# Mesocricetus auratus Tubulin-specific chaperone C (Tbcc) [A0A1U7Q826]

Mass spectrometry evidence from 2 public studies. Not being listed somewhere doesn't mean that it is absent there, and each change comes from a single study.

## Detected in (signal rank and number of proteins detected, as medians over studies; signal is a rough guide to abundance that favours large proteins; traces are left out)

BHK-21 cells; rank 1700 of 7000 (1 study)
inferior colliculus; rank 1900 of 5000 (1 study)

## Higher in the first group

4 °C cold exposure vs 37 °C — hamster BHK-21 fibroblast cells — 1.4× (n=4)